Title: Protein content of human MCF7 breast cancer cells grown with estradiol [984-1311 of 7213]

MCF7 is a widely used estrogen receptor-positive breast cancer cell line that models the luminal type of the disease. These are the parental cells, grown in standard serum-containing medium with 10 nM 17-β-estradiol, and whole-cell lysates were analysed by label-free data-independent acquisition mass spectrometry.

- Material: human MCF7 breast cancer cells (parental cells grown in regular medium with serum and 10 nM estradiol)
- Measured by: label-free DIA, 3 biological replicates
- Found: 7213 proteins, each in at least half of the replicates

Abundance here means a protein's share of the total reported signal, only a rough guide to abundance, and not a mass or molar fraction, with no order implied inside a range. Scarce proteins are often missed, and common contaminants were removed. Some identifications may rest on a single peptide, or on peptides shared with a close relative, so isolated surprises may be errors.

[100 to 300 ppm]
- A0A1W2PNV4 – Actin-related protein 2/3 complex subunit 1A
- A0A1W2PQD6 – UDP-N-acetylglucosamine transporter
- ACADM
- ACIN1
- ACTL6A
- ACTR1A
- ADISSP
- AHCYL1
- AK1
- AK4
- AKR1A1
- AKR7A2
- ALDH7A1
- ALDH9A1
- ALMS1
- ANP32E
- ANXA4
- ANXA7
- AP1G1
- AP1M2
- AP2A1
- AP2A2
- AP2S1
- ARFGAP1
- ARHGAP1
- ARL2
- ARL8A
- ARPC5
- ARPC5L
- ATAD3A
- ATP1B1
- ATP5MJ
- ATP5MK
- ATP5PD
- ATP6V1A
- ATP6V1G1
- BAG6
- BAZ1A
- BCAP31
- BLMH
- BOLA2
- BPTF
- BRIX1
- C16orf46
- CA2
- CABLES1
- CAPNS1
- CARS1
- CBS
- CCDC47
- CCDC6
- CD81
- CDK1
- CELF1
- CERS2
- CHMP1A
- CKAP5
- CLIC3
- CLPB
- CLPTM1
- CMBL
- CNIH4
- COPB1
- CORO1C
- COTL1
- CPNE1
- CSK
- CSNK1A1
- CSNK2A1
- CSNK2B
- CTBP1
- CYB5R3
- CYFIP1
- DAD1
- DAZAP1
- DBNL
- DDX18
- DECR1
- DEDD2
- DHCR24
- DHX36
- DHX8
- DIABLO
- DLAT
- DNAJB1
- DNAJB11
- DNAJC7
- DNAJC8
- DNM1L
- DPM1
- DRG1
- DYNC1I2
- ECH1
- EIF3L
- ELAC2
- EMC1
- EMG1
- ENOPH1
- ENY2
- EPPK1
- EPS15L1
- EPS8L2
- ERGIC1
- F11R
- FAF2
- FDXR
- FH
- FIS1
- FLYWCH2
- FUBP3
- FXR1
- GCA
- GFM1
- GFUS
- GGCT
- GLG1
- GNAI1
- GNAS
- GPD2
- GPS1
- GRWD1
- GSS
- GTF3C1
- GTPBP4
- H2AC21
- HACD3
- HDAC1
- HDDC2
- HDLBP
- HEBP1
- HEXA
- HEXB
- HMCN1
- HMGB3
- HMGN1
- HMGN3
- HNRNPDL
- HNRNPUL1
- HPDL
- HRAS
- HSPB8
- HSPBP1
- IDI1
- IK
- IMPDH1
- INPP5F
- ISYNA1
- KDM3B
- KIF5B
- KLC1
- KPNA4
- KTN1
- L1RE1
- LMAN1
- LMNB2
- LONP1
- LSM2
- LSS
- MAL2
- MAP4
- MAPK1
- MARCKS
- MAT2B
- MAVS
- MBNL1
- MGST2
- MIX23
- MKI67
- MPDU1
- MRPL17
- MRPL19
- MRPL47
- MRPS2
- MRPS22
- MRPS27
- MRPS28
- MRPS7
- MRPS9
- MSH2
- MSH6
- MSI2
- MVD
- MYBBP1A
- MYEF2
- MYG1
- MYO1C
- MYOF
- MZT2B
- NAP1L4
- NAPG
- NCBP1
- NDUFA8
- NDUFA9
- NDUFS1
- NDUFS2
- NDUFS3
- NDUFS8
- NDUFV1
- NELFCD
- NET1
- NLN
- NOLC1
- NOMO2
- NOP58
- NRDC
- NTMT1
- NUMA1
- OAS1
- OSTC
- PARP1
- PCK2
- PCNP
- PCYOX1
- PDHB
- PDLIM5
- PDLIM7
- PELP1
- PFDN6
- PGLS
- PIN1
- PMM2
- POLDIP2
- POLR1C
- PPP1R14B
- PPP1R7
- PREP
- PRKCI
- PRPS2
- PSMD13
- PSMD5
- PSPC1
- PYGB
- QARS1
- RAB21
- RAB25
- RAB2A
- RAE1
- RBM25
- RBM5
- RCN1
- REEP5
- RHOA
- RMDN1
- RMND1
- RPA3
- RPL39/RPL39P5
- RPS6KA3
- RRP1
- RRP15
- RTF2
- SAFB
- SAP30BP
- SCAMP3
- SCCPDH
- SCD
- SCFD1
- SDF2L1
- SEC24C
- SEC61G
- SERPINB6
- SF3B4
- SH3GL1
- SLC25A11
- SLC5A3
- SMARCA1
- SMARCB1
- SMC2
- SMS
- SMU1
- SNX1
- SNX2
- SNX5
- SPAG7
- SPCS3
- SPINT2
- SRP54
- SRP68
- SRP72
- SRSF5
- SSRP1
- STRAP
- SUCLA2
- TBCD
- TCEA1
- TCEAL3
- TCERG1
- TCOF1
- TFG
- TIA1
- TIGAR
- TK1
- TMA7
- TMCO1
- TMEM109
- TMEM205
- TOMM70
- TRA2B
- TRAPPC3
- TRIM33
- TRIP13
- TRMT10C
- TTC27
- TTC39A
- TUBA1C
- TUBB1
- TUBB4A
- TXNRD1
- UBAP2L
- UBE2C
- UBE2O
- UCHL5
- UGDH
- UGP2
- UNC45A
- USP10
- USP7
- VDAC3
- VPS4A
- VTA1
- WDR1
- WDR18
- XPO1
- XRN2
- YBX3
- ZC3H13
- ZFYVE16
- ZNF207
- ZYX